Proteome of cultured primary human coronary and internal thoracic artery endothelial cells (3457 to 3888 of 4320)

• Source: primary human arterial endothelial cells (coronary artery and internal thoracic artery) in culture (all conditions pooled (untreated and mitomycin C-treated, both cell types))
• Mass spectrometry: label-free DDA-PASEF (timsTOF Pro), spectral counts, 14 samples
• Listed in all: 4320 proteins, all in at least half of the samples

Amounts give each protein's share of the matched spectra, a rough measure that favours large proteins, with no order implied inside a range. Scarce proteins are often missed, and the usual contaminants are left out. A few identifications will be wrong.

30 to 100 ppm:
Iron-sulfur clusters transporter ABCB7, mitochondrial (ABCB7); sn-1-specific diacylglycerol lipase ABHD11 (ABHD11); Lysophosphatidylserine lipase ABHD12 (ABHD12); Phosphatidylserine lipase ABHD16A (ABHD16A); Actin-binding LIM protein 3 (ABLIM3); Angiotensin-converting enzyme (ACE); Lysosomal acid phosphatase (ACP2); Adipogenesis regulatory factor (ADIRF); Type-1 angiotensin II receptor-associated protein (AGTRAP); Adenylate kinase 4, mitochondrial (AK4); Anaphase-promoting complex subunit 5 (ANAPC5); AP-5 complex subunit zeta-1 (AP5Z1); MICOS complex subunit MIC27 (APOOL); ADP-ribosylation factor-like protein 6-interacting protein 4 (ARL6IP4); Armadillo repeat-containing protein 8 (ARMC8); LisH domain-containing protein ARMC9 (ARMC9); Acid ceramidase (ASAH1); Autophagy-related protein 16-1 (ATG16L1); ATP synthase mitochondrial F1 complex assembly factor 2 (ATPAF2); Lipid droplet-regulating VLDL assembly factor AUP1 (AUP1); BRISC and BRCA1-A complex member 2 (BABAM2); Basal cell adhesion molecule (BCAM); B-cell lymphoma/leukemia 10 (BCL10); Bridging integrator 3 (BIN3); BCL2/adenovirus E1B 19 kDa protein-interacting protein 2 (BNIP2); Bisphosphoglycerate mutase (BPGM).
Calcium/calmodulin-dependent protein kinase type 1 (CAMK1); Adenylyl cyclase-associated protein 2 (CAP2); Caspase recruitment domain-containing protein 16 (CARD16); Core-binding factor subunit beta (CBFB); Cell division cycle protein 16 homolog (CDC16); Pre-mRNA-processing factor 17 (CDC40); CDC42 small effector protein 1 (CDC42SE1); Cyclin-dependent kinase 12 (CDK12); Chromosome alignment-maintaining phosphoprotein 1 (CHAMP1); Charged multivesicular body protein 4a (CHMP4A); Chromatin accessibility complex protein 1 (CHRAC1); Carboxymethylenebutenolidase homolog (CMBL); Cytochrome c oxidase assembly factor 3 homolog, mitochondrial (COA3); Conserved oligomeric Golgi complex subunit 4 (COG4); Cytokine receptor-like factor 3 (CRLF3); RNA polymerase II subunit A C-terminal domain phosphatase (CTDP1); Cathepsin S (CTSS); Cytohesin-1 (CYTH1); Death-associated protein 1 (DAP); Dynactin subunit 6 (DCTN6); DENN domain-containing protein 4C (DENND4C); D-glutamate cyclase, mitochondrial (DGLUCY); Protein Dr1 (DR1); Dynein light chain 2, cytoplasmic (DYNLL2); Dynein light chain Tctex-type 3 (DYNLT3); Egl nine homolog 1 (EGLN1).
Echinoderm microtubule-associated protein-like 1 (EML1); Transcription and mRNA export factor ENY2 (ENY2); ERI1 exoribonuclease 3 (ERI3); Fatty acyl-CoA reductase 2 (FAR2); F-box only protein 22 (FBXO22); Peptidyl-prolyl cis-trans isomerase FKBP7 (FKBP7); Fructosamine-3-kinase (FN3K); Protein farnesyltransferase subunit beta (FNTB); FUN14 domain-containing protein 2 (FUNDC2); GTPase IMAP family member 5 (GIMAP5); Gephyrin (GPHN); GPN-loop GTPase 1 (GPN1); Glycogen synthase kinase-3 alpha (GSK3A); Eukaryotic peptide chain release factor GTP-binding subunit ERF3B (GSPT2); Histone H1.10 (H1-10); Histidine--tRNA ligase, mitochondrial (HARS2); HEAT repeat-containing protein 5B (HEATR5B); Heparan sulfate 2-O-sulfotransferase 1 (HS2ST1); Hyccin (HYCC1); Protein IWS1 homolog (IWS1); Mast/stem cell growth factor receptor Kit (KIT); LIM domain kinase 2 (LIMK2); Low-density lipoprotein receptor-related protein 10 (LRP10); Protein LSM14 homolog A (LSM14A); Protein LSM14 homolog B (LSM14B); Endoplasmic reticulum mannosyl-oligosaccharide 1,2-alpha-mannosidase (MAN1B1).
Mitogen-activated protein kinase 9 (MAPK9); Microtubule-associated serine/threonine-protein kinase 4 (MAST4); Muscleblind-like protein 2 (MBNL2); Tyrosine-protein kinase Mer (MERTK); eEF1A lysine and N-terminal methyltransferase (METTL13); Mitochondrial fission factor (MFF); E3 ubiquitin-protein ligase Midline-1 (MID1); Mitochondrial pyruvate carrier 2 (MPC2); Multiple PDZ domain protein (MPDZ); Large ribosomal subunit protein uL10m (MRPL10); Large ribosomal subunit protein mL41 (MRPL41); Large ribosomal subunit protein mL55 (MRPL55); Small ribosomal subunit protein uS11m (MRPS11); Small ribosomal subunit protein mS26 (MRPS26); Small ribosomal subunit protein bS6m (MRPS6); Methylsterol monooxygenase 1 (MSMO1); c-Myc-binding protein (MYCBP); Alpha-N-acetylgalactosaminidase (NAGA); Alpha-N-acetylglucosaminidase (NAGLU); Arylamine N-acetyltransferase 1 (NAT1); Neurobeachin-like protein 2 (NBEAL2); Nuclear cap-binding protein subunit 2 (NCBP2); Cytochrome c oxidase subunit NDUFA4 (NDUFA4); Negative elongation factor A (NELFA); Neudesin (NENF); Nischarin (NISCH).
NF-kappa-B inhibitor-interacting Ras-like protein 2 (NKIRAS2); RNA-binding protein NOB1 (NOB1); Nucleolar complex protein 4 homolog (NOC4L); NTF2-related export protein 1 (NXT1); Inositol polyphosphate 5-phosphatase OCRL (OCRL); ORM1-like protein 2 (ORMDL2); RNA polymerase II-associated factor 1 homolog (PAF1); Serine/threonine-protein kinase PAK 4 (PAK4); Poly(A)-specific ribonuclease PARN (PARN); Protein mono-ADP-ribosyltransferase PARP14 (PARP14); Protein PAXX (PAXX); cGMP-dependent 3',5'-cyclic phosphodiesterase (PDE2A); PDZ and LIM domain protein 2 (PDLIM2); Platelet endothelial aggregation receptor 1 (PEAR1); Peroxisomal biogenesis factor 19 (PEX19); Piezo-type mechanosensitive ion channel component 1 (PIEZO1); Plasminogen receptor (KT) (PLGRKT); PRA1 family protein 2 (PRAF2); Protein kinase C iota type (PRKCI); Proteasome subunit beta type-10 (PSMB10); Tyrosine-protein phosphatase non-receptor type 14 (PTPN14); Glutaminyl-peptide cyclotransferase-like protein (QPCTL); Queuine tRNA-ribosyltransferase accessory subunit 2 (QTRT2); Ras-related protein Rab-33B (RAB33B); RNA-binding protein 12B (RBM12B); Probable RNA-binding protein 19 (RBM19).
RNA-binding protein 7 (RBM7); RNA-binding motif, single-stranded-interacting protein 1 (RBMS1); RCC1-like G exchanging factor-like protein (RCC1L); 2-iminobutanoate/2-iminopropanoate deaminase (RIDA); RILP-like protein 1 (RILPL1); E3 ubiquitin-protein ligase RNF25 (RNF25); Retrotransposon Gag-like protein 8C (RTL8C); Succinate dehydrogenase cytochrome b560 subunit, mitochondrial (SDHC); Selenoprotein S (SELENOS); Sentrin-specific protease 3 (SENP3); Protein Shroom4 (SHROOM4); Nucleotide exchange factor SIL1 (SIL1); SLAIN motif-containing protein 2 (SLAIN2); Mitochondrial basic amino acids transporter (SLC25A29); E3 ubiquitin-protein ligase SMURF2 (SMURF2); U4/U6.U5 small nuclear ribonucleoprotein 27 kDa protein (SNRNP27); Sorting nexin-7 (SNX7); Spastin (SPAST); Maspardin (SPG21); SPRY domain-containing protein 4 (SPRYD4); Signal transducer and activator of transcription 5B (STAT5B); STE20/SPS1-related proline-alanine-rich protein kinase (STK39); Serine/threonine-protein kinase 4 (STK4); Sulfotransferase 1A1 (SULT1A1); Formylglycine-generating enzyme (SUMF1); Nesprin-2 (SYNE2).
Synaptogyrin-2 (SYNGR2); Synaptojanin-2-binding protein (SYNJ2BP); Tumor-associated calcium signal transducer 2 (TACSTD2); Tubulin-specific chaperone C (TBCC); Dimethyladenosine transferase 1, mitochondrial (TFB1M); Protein THEM6 (THEM6); Translation machinery-associated protein 16 (TMA16); Transmembrane protein 41B (TMEM41B); Tumor necrosis factor receptor superfamily member 10D (TNFRSF10D); Mitochondrial import receptor subunit TOM6 homolog (TOMM6); Trophoblast glycoprotein (TPBG); Translocating chain-associated membrane protein 1 (TRAM1); Trafficking protein particle complex subunit 8 (TRAPPC8); Tripartite motif-containing protein 26 (TRIM26); Transformation/transcription domain-associated protein (TRRAP); Tetratricopeptide repeat protein 28 (TTC28); Thioredoxin-like protein 4A (TXNL4A); Ubiquitin-conjugating enzyme E2 R2 (UBE2R2); E3 ubiquitin-protein ligase UHRF2 (UHRF2); Vesicle-associated membrane protein 8 (VAMP8); Guanine nucleotide exchange factor VAV2 (VAV2); Vacuolar protein sorting-associated protein 37A (VPS37A); Vacuolar protein sorting-associated protein 51 homolog (VPS51); WASH complex subunit 2A (WASHC2A); WD repeat domain phosphoinositide-interacting protein 3 (WDR45B); WD repeat-containing protein 55 (WDR55).
WD repeat-containing protein 74 (WDR74); Protein wntless homolog (WLS); Zinc finger protein 618 (ZNF618); Zinc finger SWIM domain-containing protein 8 (ZSWIM8).

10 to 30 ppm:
Adhesion G-protein coupled receptor G1 (ADGRG1); Adenylate kinase isoenzyme 6 (AK6); Aldo-keto reductase family 1 member C1 (AKR1C1); N-acetylglucosamine-6-phosphate deacetylase (AMDHD2); Angiopoietin-related protein 2 (ANGPTL2); Apolipoprotein E (APOE); Rho GTPase-activating protein 24 (ARHGAP24); Rho guanine nucleotide exchange factor 12 (ARHGEF12); ADP-ribosylation factor-like protein 2-binding protein (ARL2BP); Arpin (ARPIN); Arylsulfatase A (ARSA); ATP synthase F(0) complex subunit j, mitochondrial (ATP5MJ); V-type proton ATPase 116 kDa subunit a 2 (ATP6V0A2); Probable phospholipid-transporting ATPase IIA (ATP9A); BAG family molecular chaperone regulator 2 (BAG2); Bone morphogenetic protein receptor type-2 (BMPR2); BRCA1-associated protein (BRAP); UPF0598 protein C8orf82 (C8orf82).
Splicing factor Cactin (CACTIN); Calmodulin-regulated spectrin-associated protein 2 (CAMSAP2); Soluble calcium-activated nucleotidase 1 (CANT1); Peripheral plasma membrane protein CASK (CASK); Caspase-10 (CASP10); Coiled-coil domain-containing protein 43 (CCDC43); Girdin (CCDC88A); Cyclin-Y (CCNY); Cell division cycle protein 27 homolog (CDC27); Ubiquitin-conjugating enzyme E2 R1 (CDC34); CDC42 small effector protein 2 (CDC42SE2); CDKN2AIP N-terminal-like protein (CDKN2AIPNL); Phosphatidate cytidylyltransferase 2 (CDS2); Chromodomain-helicase-DNA-binding protein 1 (CHD1); Charged multivesicular body protein 7 (CHMP7); CDGSH iron-sulfur domain-containing protein 2 (CISD2); Claudin-11 (CLDN11); COX assembly mitochondrial protein homolog (CMC1).
Conserved oligomeric Golgi complex subunit 2 (COG2); Coilin (COIL); COMM domain-containing protein 10 (COMMD10); COMM domain-containing protein 2 (COMMD2); COMM domain-containing protein 6 (COMMD6); Ceramide-1-phosphate transfer protein (CPTP); Cyclic AMP-responsive element-binding protein 1 (CREB1); Cysteine and glycine-rich protein 2 (CSRP2); Carboxy-terminal domain RNA polymerase II polypeptide A small phosphatase 1 (CTDSP1); Collagen triple helix repeat-containing protein 1 (CTHRC1); Pre-mRNA-splicing factor CWC22 homolog (CWC22); Cytoplasmic FMR1-interacting protein 2 (CYFIP2); DCN1-like protein 5 (DCUN1D5); Probable ATP-dependent RNA helicase DHX37 (DHX37); Disco-interacting protein 2 homolog A (DIP2A); Dynein axonemal assembly factor 10 (DNAAF10); DnaJ homolog subfamily C member 17 (DNAJC17); E3 ubiquitin-protein ligase DTX3L (DTX3L).
Protein EFR3 homolog A (EFR3A); Nuclease EXOG, mitochondrial (EXOG); Protein FAM43A (FAM43A); F-BAR domain only protein 2 (FCHO2); Polyphosphoinositide phosphatase (FIG4); Peptidyl-prolyl cis-trans isomerase FKBP14 (FKBP14); Friend leukemia integration 1 transcription factor (FLI1); Formin-like protein 2 (FMNL2); Fibronectin type III and SPRY domain-containing protein 1 (FSD1); Gamma-aminobutyric acid receptor-associated protein (GABARAP); Polypeptide N-acetylgalactosaminyltransferase 6 (GALNT6); Gigaxonin (GAN); Glutamate--cysteine ligase catalytic subunit (GCLC); Glycosyltransferase 8 domain-containing protein 1 (GLT8D1); Ganglioside GM2 activator (GM2A); Vesicle transport protein GOT1B (GOLT1B); Integral membrane protein GPR180 (GPR180); G protein-coupled receptor kinase 5 (GRK5).
Histone H2A type 2-B (H2AC21); Protein HEXIM1 (HEXIM1); Huntingtin-interacting protein 1 (HIP1); HLA class I histocompatibility antigen, alpha chain E (HLA-E); Non-histone chromosomal protein HMG-17 (HMGN2); Heparanase (HPSE); Serine protease HTRA3 (HTRA3); Interferon-induced protein with tetratricopeptide repeats 5 (IFIT5); Importin-8 (IPO8); Ras GTPase-activating-like protein IQGAP3 (IQGAP3); Interleukin-1 receptor-associated kinase 4 (IRAK4); ER lumen protein-retaining receptor 1 (KDELR1); Kelch-like protein 4 (KLHL4); La-related protein 4 (LARP4); Galectin-8 (LGALS8); DNA ligase 1 (LIG1); Protein lin-7 homolog A (LIN7A); Lethal(2) giant larvae protein homolog 1 (LLGL1).
Protein-lysine 6-oxidase (LOX); Leupaxin (LPXN); Leucine-rich repeat and calponin homology domain-containing protein 4 (LRCH4); Leucine-rich repeat and WD repeat-containing protein 1 (LRWD1); Protein LTV1 homolog (LTV1); Complex III assembly factor LYRM7 (LYRM7); Alpha-mannosidase 2C1 (MAN2C1); Acyl-coenzyme A thioesterase MBLAC2 (MBLAC2); Malonyl-CoA-acyl carrier protein transacylase, mitochondrial (MCAT); Multiple coagulation factor deficiency protein 2 (MCFD2); Methylmalonic aciduria type A protein, mitochondrial (MMAA); Mortality factor 4-like protein 1 (MORF4L1); Large ribosomal subunit protein bL32m (MRPL32); Large ribosomal subunit protein mL50 (MRPL50); Small ribosomal subunit protein uS15m (MRPS15); Small ribosomal subunit protein mS40 (MRPS18B); Small ribosomal subunit protein mS33 (MRPS33); Protein misato homolog 1 (MSTO1).
NADH-ubiquinone oxidoreductase chain 4 (MT-ND4); Poly(A) RNA polymerase, mitochondrial (MTPAP); Mitochondrial transcription rescue factor 1 (MTRES1); Matrix-remodeling-associated protein 7 (MXRA7); Unconventional myosin-X (MYO10); Unconventional myosin-XVIIIa (MYO18A); Mitotic-spindle organizing protein 2B (MZT2B); N-alpha-acetyltransferase 30 (NAA30); Nuclear cap-binding protein subunit 3 (NCBP3); Nucleoporin NDC1 (NDC1); Nuclear distribution protein nudE homolog 1 (NDE1); NEDD4 family-interacting protein 1 (NDFIP1); NADH dehydrogenase [ubiquinone] 1 alpha subcomplex assembly factor 2 (NDUFAF2); NADH dehydrogenase [ubiquinone] 1 alpha subcomplex assembly factor 3 (NDUFAF3); NADH dehydrogenase [ubiquinone] 1 beta subcomplex subunit 6 (NDUFB6); Neuronal growth regulator 1 (NEGR1); Deaminated glutathione amidase (NIT1); Nucleolar protein 11 (NOL11).
Ribosome biogenesis protein NSA2 homolog (NSA2); Cytosolic 5'-nucleotidase 3A (NT5C3A); Diphosphoinositol polyphosphate phosphohydrolase 1 (NUDT3); P2X purinoceptor 4 (P2RX4); Platelet-derived growth factor subunit B (PDGFB); 3-phosphoinositide-dependent protein kinase 1 (PDPK1); GPI-anchor transamidase component PIGU (PIGU); PIH1 domain-containing protein 1 (PIH1D1); Phosphatidylinositol 5-phosphate 4-kinase type-2 beta (PIP4K2B); Cytosolic phospholipase A2 (PLA2G4A); 1-phosphatidylinositol 4,5-bisphosphate phosphodiesterase gamma-2 (PLCG2); Pleckstrin homology domain-containing family M member 1 (PLEKHM1); Phospholipid scramblase 4 (PLSCR4); DNA polymerase delta catalytic subunit (POLD1); DNA-directed RNA polymerases I and III subunit RPAC2 (POLR1D); Ribonuclease P protein subunit p20 (POP7); Pancreatic progenitor cell differentiation and proliferation factor (PPDPF); Peptidyl-prolyl cis-trans isomerase E (PPIE).
Peptidyl-prolyl cis-trans isomerase F, mitochondrial (PPIF); Peptidyl-prolyl cis-trans isomerase-like 4 (PPIL4); Serine/threonine-protein phosphatase PP1-gamma catalytic subunit (PPP1CC); Serine/threonine-protein phosphatase 1 regulatory subunit 10 (PPP1R10); Serine/threonine-protein phosphatase 2A catalytic subunit alpha isoform (PPP2CA); Serine/threonine-protein phosphatase 2A 55 kDa regulatory subunit B delta isoform (PPP2R2D); Serine/threonine-protein phosphatase 6 regulatory subunit 2 (PPP6R2); Proline-rich protein PRCC (PRCC); Protein kinase C eta type (PRKCH); Pyrroline-5-carboxylate reductase 3 (PYCR3); Q6ZMK1; Ras-related protein Rab-7L1 (RAB29); Guanine nucleotide exchange factor MSS4 (RABIF); RNA-binding protein 5 (RBM5); Replication factor C subunit 5 (RFC5); Regulator of G-protein signaling 3 (RGS3); Inactive rhomboid protein 2 (RHBDF2); Ras and Rab interactor 2 (RIN2).
E3 ubiquitin-protein ligase RING1 (RING1); E3 ubiquitin-protein ligase BRE1B (RNF40); RING-box protein 2 (RNF7); Reactive oxygen species modulator 1 (ROMO1); RNA polymerase II-associated protein 3 (RPAP3); Ribosomal protein uL24-like (RPL26L1); Ribonuclease P protein subunit p40 (RPP40); Regulation of nuclear pre-mRNA domain-containing protein 1A (RPRD1A); RRP15-like protein (RRP15); Protein S100-A9 (S100A9); Protein SAAL1 (SAAL1); Sterile alpha motif domain-containing protein 9 (SAMD9); Protein SCO2 homolog, mitochondrial (SCO2); Secernin-2 (SCRN2); Signal peptidase complex catalytic subunit SEC11C (SEC11C); Protein transport protein Sec61 subunit gamma (SEC61G); Ethanolaminephosphotransferase 1 (SELENOI); Thioredoxin reductase-like selenoprotein T (SELENOT).
Small EDRK-rich factor 2 (SERF2); SH3 domain-binding glutamic acid-rich-like protein 2 (SH3BGRL2); Paired amphipathic helix protein Sin3a (SIN3A); Tyrosine-protein phosphatase non-receptor type substrate 1 (SIRPA); Proton-coupled zinc antiporter SLC30A1 (SLC30A1); SLC35A4 upstream open reading frame protein (SLC35A4); Large neutral amino acids transporter small subunit 1 (SLC7A5); SWI/SNF-related matrix-associated actin-dependent regulator of chromatin subfamily A member 1 (SMARCA1); Survival motor neuron protein (SMN1); SNARE-associated protein Snapin (SNAPIN); Vacuolar-sorting protein SNF8 (SNF8); Snurportin-1 (SNUPN); Spatacsin (SPG11); Spectrin beta chain, non-erythrocytic 2 (SPTBN2); Squalene monooxygenase (SQLE); Splicing regulatory glutamine/lysine-rich protein 1 (SREK1); Sulfiredoxin-1 (SRXN1); Translocon-associated protein subunit gamma (SSR3).
Signal transducer and activator of transcription 2 (STAT2); Striatin-interacting protein 1 (STRIP1); Synaptotagmin-like protein 4 (SYTL4); SUZ RNA-binding domain-containing (SZRD1); Serine/threonine-protein kinase TAO2 (TAOK2); Tudor domain-containing protein 7 (TDRD7); Telomerase protein component 1 (TEP1); Tuftelin-interacting protein 11 (TFIP11); THO complex subunit 1 (THOC1); Mitochondrial import inner membrane translocase subunit Tim23 (TIMM23); Metalloproteinase inhibitor 2 (TIMP2); Metalloproteinase inhibitor 3 (TIMP3); Triokinase/FMN cyclase (TKFC); Transducin-like enhancer protein 1 (TLE1); Transmembrane and coiled-coil domain protein 3 (TMCC3); Transmembrane protein 14C (TMEM14C); Protein kish-A (TMEM167A); Transmembrane protein 263 (TMEM263).
Transmembrane protein with metallophosphoesterase domain (TMPPE); Thioredoxin-related transmembrane protein 2 (TMX2); Tumor necrosis factor receptor superfamily member 10A (TNFRSF10A); Tensin-1 (TNS1); EKC/KEOPS complex subunit TP53RK (TP53RK); Tripartite motif-containing protein 5 (TRIM5); E3 ubiquitin-protein ligase TRIM65 (TRIM65); Telomerase RNA component interacting RNase (TRIR); TSC22 domain family protein 4 (TSC22D4); Tetraspanin-9 (TSPAN9); U5 small nuclear ribonucleoprotein TSSC4 (TSSC4); Ubiquitin-conjugating enzyme E2 J1 (UBE2J1); Upstream-binding protein 1 (UBP1); Uridine phosphorylase 1 (UPP1); Ubiquinol-cytochrome c reductase complex assembly factor 2 (UQCC2); Vesicle transport protein USE1 (USE1); Vitamin K epoxide reductase complex subunit 1 (VKORC1); Vitamin K epoxide reductase complex subunit 1-like protein 1 (VKORC1L1).
Vam6/Vps39-like protein (VPS39); Vacuolar protein sorting-associated protein 41 homolog (VPS41); Vacuolar protein sorting-associated protein 8 homolog (VPS8); Serine/threonine-protein kinase VRK2 (VRK2); WW domain-containing adapter protein with coiled-coil (WAC); Xaa-Pro aminopeptidase 3 (XPNPEP3); Zinc finger CCCH-type antiviral protein 1-like (ZC3HAV1L); Palmitoyltransferase ZDHHC20 (ZDHHC20); Zinc finger FYVE domain-containing protein 21 (ZFYVE21); Zinc finger matrin-type protein 2 (ZMAT2); Zinc finger protein 512 (ZNF512); Protein ZNRD2 (ZNRD2).